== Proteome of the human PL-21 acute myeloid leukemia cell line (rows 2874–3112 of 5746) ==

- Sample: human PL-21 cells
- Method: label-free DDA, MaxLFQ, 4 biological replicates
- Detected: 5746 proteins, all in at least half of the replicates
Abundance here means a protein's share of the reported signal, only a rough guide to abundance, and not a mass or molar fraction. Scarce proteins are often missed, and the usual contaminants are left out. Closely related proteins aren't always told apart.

gene	accession	name	amount (ppm)	found in
MED1	Q15648	Mediator of RNA polymerase II transcription subunit 1	33	4/4
LEO1	Q8WVC0	RNA polymerase-associated protein LEO1	33	4/4
VIPAS39	Q9H9C1	Spermatogenesis-defective protein 39 homolog	33	4/4
IFI16	Q16666	Gamma-interferon-inducible protein 16	33	4/4
SEC11C	Q9BY50	Signal peptidase complex catalytic subunit SEC11C	33	4/4
PCF11	O94913	Pre-mRNA cleavage complex 2 protein Pcf11	33	4/4
SNF8	Q96H20	Vacuolar-sorting protein SNF8	33	4/4
MORC2	Q9Y6X9	ATPase MORC2	33	4/4
CWF19L1	Q69YN2	CWF19-like protein 1	32	4/4
LARP4	Q71RC2	La-related protein 4	32	4/4
LZIC	Q8WZA0	Protein LZIC	32	4/4
IMP4	Q96G21	U3 small nucleolar ribonucleoprotein protein IMP4	32	4/4
ALDH6A1	Q02252	Methylmalonate-semialdehyde/malonate-semialdehyde dehydrogenase [acylating], mitochondrial	32	4/4
CCDC51	Q96ER9	Mitochondrial potassium channel	32	4/4
IKBIP	Q70UQ0	Inhibitor of nuclear factor kappa-B kinase-interacting protein	32	4/4
PRRC1	Q96M27	Protein PRRC1	32	4/4
COMMD4	Q9H0A8	COMM domain-containing protein 4	32	4/4
DYSF	O75923	Dysferlin	32	4/4
XPO6	Q96QU8	Exportin-6	32	4/4
KEAP1	Q14145	Kelch-like ECH-associated protein 1	32	4/4
PCCB	P05166	Propionyl-CoA carboxylase beta chain, mitochondrial	32	4/4
TEX2	Q8IWB9	Testis-expressed protein 2	32	4/4
NUDT9	Q9BW91	ADP-ribose pyrophosphatase, mitochondrial	32	4/4
RPS4Y1	P22090	Small ribosomal subunit protein eS4, Y isoform 1	32	4/4
RUNX1	Q01196	Runt-related transcription factor 1	32	4/4
ACADSB	P45954	Short/branched chain specific acyl-CoA dehydrogenase, mitochondrial	32	4/4
MRPS25	P82663	Small ribosomal subunit protein mS25	32	4/4
TRIP4	Q15650	Activating signal cointegrator 1	32	4/4
NGDN	Q8NEJ9	Neuroguidin	32	4/4
INTS14	Q96SY0	Integrator complex subunit 14	32	4/4
RLIG1	Q8N999	RNA ligase 1	32	4/4
ANAPC7	Q9UJX3	Anaphase-promoting complex subunit 7	32	4/4
GPALPP1	Q8IXQ4	GPALPP motifs-containing protein 1	32	4/4
RNGTT	O60942	mRNA-capping enzyme	32	4/4
CCDC93	Q567U6	Coiled-coil domain-containing protein 93	32	4/4
GOT1	P17174	Aspartate aminotransferase, cytoplasmic	32	4/4
EIF2D	P41214	Eukaryotic translation initiation factor 2D	32	4/4
ADPRS	Q9NX46	ADP-ribosylhydrolase ARH3	32	4/4
EIPR1	Q53HC9	EARP and GARP complex-interacting protein 1	32	4/4
PLBD2	Q8NHP8	Putative phospholipase B-like 2	32	4/4
RALGAPA2	Q2PPJ7	Ral GTPase-activating protein subunit alpha-2	32	4/4
CD53	P19397	Leukocyte surface antigen CD53	32	4/4
NMI	Q13287	N-myc-interactor	32	4/4
DCP1A	Q9NPI6	mRNA-decapping enzyme 1A	32	4/4
MGMT	P16455	Methylated-DNA--protein-cysteine methyltransferase	32	4/4
LNPK	Q9C0E8	Endoplasmic reticulum junction formation protein lunapark	32	4/4
CD38	P28907	ADP-ribosyl cyclase/cyclic ADP-ribose hydrolase 1	32	4/4
NDUFC2/NDUFC2-KCTD14	O95298	NADH dehydrogenase [ubiquinone] 1 subunit C2	32	4/4
COG5	Q9UP83	Conserved oligomeric Golgi complex subunit 5	32	4/4
HSF1	Q00613	Heat shock factor protein 1	32	4/4
USP4	Q13107	Ubiquitin carboxyl-terminal hydrolase 4	32	4/4
GTPBP10	A4D1E9	GTP-binding protein 10	32	4/4
PPP1R14B	Q96C90	Protein phosphatase 1 regulatory subunit 14B	32	4/4
ADGRE5	P48960	Adhesion G protein-coupled receptor E5	32	4/4
NAGK	Q9UJ70	N-acetyl-D-glucosamine kinase	31	4/4
PPME1	Q9Y570	Protein phosphatase methylesterase 1	31	4/4
RAF1	P04049	RAF proto-oncogene serine/threonine-protein kinase	31	4/4
NUDCD2	Q8WVJ2	NudC domain-containing protein 2	31	4/4
MFN2	O95140	Mitofusin-2	31	4/4
MTM1	Q13496	Myotubularin	31	4/4
ASF1A	Q9Y294	Histone chaperone ASF1A	31	4/4
PRKAG1	P54619	5'-AMP-activated protein kinase subunit gamma-1	31	4/4
STX12	Q86Y82	Syntaxin-12	31	4/4
KNTC1	P50748	Kinetochore-associated protein 1	31	4/4
PITPNA	Q00169	Phosphatidylinositol transfer protein alpha isoform	31	4/4
DDX51	Q8N8A6	ATP-dependent RNA helicase DDX51	31	4/4
MRPL50	Q8N5N7	Large ribosomal subunit protein mL50	31	4/4
ENY2	Q9NPA8	Transcription and mRNA export factor ENY2	31	4/4
ELP2	Q6IA86	Elongator complex protein 2	31	4/4
BPNT2	Q9NX62	Golgi-resident adenosine 3',5'-bisphosphate 3'-phosphatase	31	4/4
TBC1D1	Q86TI0	TBC1 domain family member 1	31	4/4
SIPA1	Q96FS4	Signal-induced proliferation-associated protein 1	31	4/4
FKBP15	Q5T1M5	FK506-binding protein 15	31	4/4
SRA1	Q9HD15	Steroid receptor RNA activator 1	31	4/4
MON2	Q7Z3U7	Protein MON2 homolog	31	4/4
SLC4A2	P04920	Anion exchange protein 2	31	4/4
ZFP36L2	P47974	mRNA decay activator protein ZFP36L2	31	4/4
RP2	O75695	Protein XRP2	31	4/4
SMARCA2	P51531	SWI/SNF-related matrix-associated actin-dependent regulator of chromatin subfamily A member 2	31	4/4
NDUFS8	O00217	NADH dehydrogenase [ubiquinone] iron-sulfur protein 8, mitochondrial	31	4/4
BRI3BP	Q8WY22	BRI3-binding protein	31	4/4
FAM3C	Q92520	Protein FAM3C	31	4/4
KIF13B	Q9NQT8	Kinesin-like protein KIF13B	31	4/4
TBK1	Q9UHD2	Serine/threonine-protein kinase TBK1	31	4/4
FUCA2	Q9BTY2	Plasma alpha-L-fucosidase	31	4/4
RAB3D	O95716	Ras-related protein Rab-3D	31	4/4
MRPS18B	Q9Y676	Small ribosomal subunit protein mS40	30	4/4
PIK3C3	Q8NEB9	Phosphatidylinositol 3-kinase catalytic subunit type 3	30	4/4
COG2	Q14746	Conserved oligomeric Golgi complex subunit 2	30	4/4
STAM	Q92783	Signal transducing adapter molecule 1	30	4/4
NOL9	Q5SY16	Polynucleotide 5'-hydroxyl-kinase NOL9	30	4/4
CD2BP2	O95400	CD2 antigen cytoplasmic tail-binding protein 2	30	4/4
ATP6AP2	O75787	Renin receptor	30	4/4
COPS7A	Q9UBW8	COP9 signalosome complex subunit 7a	30	4/4
RSBN1L	Q6PCB5	Lysine-specific demethylase RSBN1L	30	4/4
TRAM1	Q15629	Translocating chain-associated membrane protein 1	30	4/4
ARMC10	Q8N2F6	Armadillo repeat-containing protein 10	30	4/4
ATM	Q13315	Serine-protein kinase ATM	30	4/4
LANCL2	Q9NS86	LanC-like protein 2	30	4/4
ABCB7	O75027	Iron-sulfur clusters transporter ABCB7, mitochondrial	30	4/4
WBP2	Q969T9	WW domain-binding protein 2	30	4/4
PTPN2	P17706	Tyrosine-protein phosphatase non-receptor type 2	30	4/4
RAB5A	P20339	Ras-related protein Rab-5A	30	4/4
SYNGR2	O43760	Synaptogyrin-2	30	4/4
GMPR2	Q9P2T1	GMP reductase 2	30	4/4
KNOP1	Q1ED39	Lysine-rich nucleolar protein 1	30	4/4
LRCH3	Q96II8	DISP complex protein LRCH3	30	4/4
ZMAT2	Q96NC0	Zinc finger matrin-type protein 2	30	4/4
ATP6V1F	Q16864	V-type proton ATPase subunit F	30	4/4
UPF3B	Q9BZI7	Regulator of nonsense transcripts 3B	30	4/4
GOLPH3L	Q9H4A5	Golgi phosphoprotein 3-like	30	4/4
CHID1	Q9BWS9	Chitinase domain-containing protein 1	30	4/4
TERF2	Q15554	Telomeric repeat-binding factor 2	30	4/4
LYST	Q99698	Lysosomal-trafficking regulator	30	4/4
ARFGEF2	Q9Y6D5	Brefeldin A-inhibited guanine nucleotide-exchange protein 2	30	4/4
ITSN2	Q9NZM3	Intersectin-2	30	4/4
STRBP	Q96SI9	Spermatid perinuclear RNA-binding protein	30	4/4
NOL7	Q9UMY1	U3 small nucleolar RNA-associated protein NOL7	30	4/4
INTS6	Q9UL03	Integrator complex subunit 6	30	4/4
CALCOCO2	Q13137	Calcium-binding and coiled-coil domain-containing protein 2	30	4/4
NDUFAF7	Q7L592	Protein arginine methyltransferase NDUFAF7, mitochondrial	30	4/4
GLIPR2	Q9H4G4	Golgi-associated plant pathogenesis-related protein 1	30	4/4
ZGPAT	Q8N5A5	Zinc finger CCCH-type with G patch domain-containing protein	30	4/4
TOR1AIP2	Q8NFQ8	Torsin-1A-interacting protein 2	30	4/4
DHFR	P00374	Dihydrofolate reductase	30	4/4
RPS27L	Q71UM5	Ribosomal protein eS27-like	30	4/4
TATDN1	Q6P1N9	Deoxyribonuclease TATDN1	30	4/4
CBX4	O00257	E3 SUMO-protein ligase CBX4	30	4/4
RBM5	P52756	RNA-binding protein 5	30	4/4
DNAJB12	Q9NXW2	DnaJ homolog subfamily B member 12	30	4/4
TIGAR	Q9NQ88	Fructose-2,6-bisphosphatase TIGAR	30	4/4
CXXC1	Q9P0U4	CXXC-type zinc finger protein 1	30	4/4
TKFC	Q3LXA3	Triokinase/FMN cyclase	29	4/4
PPP4R1	Q8TF05	Serine/threonine-protein phosphatase 4 regulatory subunit 1	29	4/4
UQCC2	Q9BRT2	Ubiquinol-cytochrome c reductase complex assembly factor 2	29	4/4
RTCA	O00442	RNA 3'-terminal phosphate cyclase	29	4/4
PAN3	Q58A45	PAN2-PAN3 deadenylation complex subunit PAN3	29	4/4
QTRT2	Q9H974	Queuine tRNA-ribosyltransferase accessory subunit 2	29	4/4
OARD1	Q9Y530	ADP-ribose glycohydrolase OARD1	29	4/4
TRIM24	O15164	Transcription intermediary factor 1-alpha	29	4/4
ZNF512	Q96ME7	Zinc finger protein 512	29	4/4
LANCL1	O43813	Glutathione S-transferase LANCL1	29	4/4
MRPS10	P82664	Small ribosomal subunit protein uS10m	29	4/4
TTC27	Q6P3X3	Tetratricopeptide repeat protein 27	29	4/4
TRMT61A	Q96FX7	tRNA (adenine(58)-N(1))-methyltransferase catalytic subunit TRMT61A	29	4/4
DOK2	O60496	Docking protein 2	29	4/4
PPIL2	Q13356	RING-type E3 ubiquitin-protein ligase PPIL2	29	4/4
NOA1	Q8NC60	Nitric oxide-associated protein 1	29	4/4
CREBBP	Q92793	CREB-binding protein	29	4/4
CDK13	Q14004	Cyclin-dependent kinase 13	29	4/4
PPIL3	Q9H2H8	Peptidyl-prolyl cis-trans isomerase-like 3	29	4/4
REXO2	Q9Y3B8	Oligoribonuclease, mitochondrial	29	4/4
PLK1	P53350	Serine/threonine-protein kinase PLK1	29	4/4
MRPL17	Q9NRX2	Large ribosomal subunit protein bL17m	29	4/4
XPC	Q01831	DNA repair protein complementing XP-C cells	29	4/4
VPS28	Q9UK41	Vacuolar protein sorting-associated protein 28 homolog	29	4/4
MSRB3	Q8IXL7	Methionine-R-sulfoxide reductase B3	29	4/4
NSD2	O96028	Histone-lysine N-methyltransferase NSD2	29	4/4
PIH1D1	Q9NWS0	PIH1 domain-containing protein 1	29	4/4
EMSY	Q7Z589	BRCA2-interacting transcriptional repressor EMSY	29	4/4
MAP7D3	Q8IWC1	MAP7 domain-containing protein 3	29	4/4
PSMG2	Q969U7	Proteasome assembly chaperone 2	29	4/4
SAAL1	Q96ER3	Protein SAAL1	29	4/4
LIMD1	Q9UGP4	LIM domain-containing protein 1	29	4/4
AAGAB	Q6PD74	Alpha- and gamma-adaptin-binding protein p34	29	4/4
MECP2	P51608	Methyl-CpG-binding protein 2	29	4/4
HACD2	Q6Y1H2	Very-long-chain (3R)-3-hydroxyacyl-CoA dehydratase 2	29	4/4
UAP1L1	Q3KQV9	UDP-N-acetylhexosamine pyrophosphorylase-like protein 1	29	4/4
CGREF1	Q99674	Cell growth regulator with EF hand domain protein 1	29	4/4
THEM6	Q8WUY1	Protein THEM6	29	4/4
ZBTB7A	O95365	Zinc finger and BTB domain-containing protein 7A	29	4/4
LLPH	Q9BRT6	Protein LLP homolog	29	4/4
SMAP1	Q8IYB5	Stromal membrane-associated protein 1	29	4/4
CRTAP	O75718	Cartilage-associated protein	29	4/4
OTUD4	Q01804	OTU domain-containing protein 4	29	4/4
PDLIM7	Q9NR12	PDZ and LIM domain protein 7	29	4/4
PUM2	Q8TB72	Pumilio homolog 2	29	4/4
ALG1	Q9BT22	Chitobiosyldiphosphodolichol beta-mannosyltransferase	29	4/4
CCDC86	Q9H6F5	Coiled-coil domain-containing protein 86	29	4/4
INF2	Q27J81	Inverted formin-2	29	4/4
FGD3	Q5JSP0	FYVE, RhoGEF and PH domain-containing protein 3	29	4/4
MORF4L2	Q15014	Mortality factor 4-like protein 2	29	4/4
SMAD3	P84022	Mothers against decapentaplegic homolog 3	29	4/4
RRP15	Q9Y3B9	RRP15-like protein	28	4/4
XRN1	Q8IZH2	5'-3' exoribonuclease 1	28	4/4
LRRC8D	Q7L1W4	Volume-regulated anion channel subunit LRRC8D	28	4/4
PCLAF	Q15004	PCNA-associated factor	28	4/4
HPF1	Q9NWY4	Histone PARylation factor 1	28	4/4
ANKRD35	Q8N283	Ankyrin repeat domain-containing protein 35	28	3/4
TIMM8A	O60220	Mitochondrial import inner membrane translocase subunit Tim8 A	28	4/4
GTF3A	Q92664	Transcription factor IIIA	28	4/4
MRPL3	P09001	Large ribosomal subunit protein uL3m	28	4/4
LUC7L	Q9NQ29	Putative RNA-binding protein Luc7-like 1	28	4/4
UBQLN2	Q9UHD9	Ubiquilin-2	28	4/4
DAGLB	Q8NCG7	Diacylglycerol lipase-beta	28	4/4
SUPV3L1	Q8IYB8	ATP-dependent RNA helicase SUPV3L1, mitochondrial	28	4/4
GTF3C2	Q8WUA4	General transcription factor 3C polypeptide 2	28	4/4
ATXN2	Q99700	Ataxin-2	28	4/4
RIMOC1	A6NDU8	RAB7A-interacting MON1-CCZ1 complex subunit 1	28	4/4
OS9	Q13438	Protein OS-9	28	4/4
LY75	O60449	Lymphocyte antigen 75	28	4/4
MRPL58	Q14197	Large ribosomal subunit protein mL62	28	4/4
ACSL5	Q9ULC5	Long-chain-fatty-acid--CoA ligase 5	28	4/4
SPC24	Q8NBT2	Kinetochore protein Spc24	28	4/4
EZH2	Q15910	Histone-lysine N-methyltransferase EZH2	28	4/4
EED	O75530	Polycomb protein EED	28	4/4
COG7	P83436	Conserved oligomeric Golgi complex subunit 7	28	4/4
CEBPA	P49715	CCAAT/enhancer-binding protein alpha	28	4/4
SEPHS2	Q99611	Selenide, water dikinase 2	28	4/4
DHX37	Q8IY37	Probable ATP-dependent RNA helicase DHX37	28	4/4
BORCS7	Q96B45	BLOC-1-related complex subunit 7	28	3/4
RBM19	Q9Y4C8	Probable RNA-binding protein 19	28	4/4
POLR3E	Q9NVU0	DNA-directed RNA polymerase III subunit RPC5	28	4/4
SCARB2	Q14108	Lysosome membrane protein 2	28	4/4
STAG1	Q8WVM7	Cohesin subunit SA-1	28	4/4
FIS1	Q9Y3D6	Mitochondrial fission 1 protein	28	4/4
MRPL4	Q9BYD3	Large ribosomal subunit protein uL4m	28	4/4
ANO6	Q4KMQ2	Anoctamin-6	28	4/4
IRF3	Q14653	Interferon regulatory factor 3	28	4/4
HS2ST1	Q7LGA3	Heparan sulfate 2-O-sulfotransferase 1	27	4/4
NDUFB7	P17568	NADH dehydrogenase [ubiquinone] 1 beta subcomplex subunit 7	27	4/4
DLGAP5	Q15398	Disks large-associated protein 5	27	4/4
RNF214	Q8ND24	RING finger protein 214	27	4/4
ARMC1	Q9NVT9	Armadillo repeat-containing protein 1	27	4/4
PTPRJ	Q12913	Receptor-type tyrosine-protein phosphatase eta	27	4/4
ATRIP	Q8WXE1	ATR-interacting protein	27	4/4
SAP130	Q9H0E3	Histone deacetylase complex subunit SAP130	27	4/4
GATD1	Q8NB37	Glutamine amidotransferase-like class 1 domain-containing protein 1	27	4/4
ORC2	Q13416	Origin recognition complex subunit 2	27	4/4
FAHD2A	Q96GK7	Oxaloacetate tautomerase FAHD2A, mitochondrial	27	4/4
LSM14B	Q9BX40	Protein LSM14 homolog B	27	4/4
ZMYM4	Q5VZL5	Zinc finger MYM-type protein 4	27	4/4
SDHAF2	Q9NX18	Succinate dehydrogenase assembly factor 2, mitochondrial	27	4/4
TLE3	Q04726	Transducin-like enhancer protein 3	27	4/4
C19orf25	Q9UFG5	UPF0449 protein C19orf25	27	4/4
MSH3	P20585	DNA mismatch repair protein Msh3	27	4/4
IWS1	Q96ST2	Protein IWS1 homolog	27	4/4
NCBP3	Q53F19	Nuclear cap-binding protein subunit 3	27	4/4
MICU1	Q9BPX6	Calcium uptake protein 1, mitochondrial	27	4/4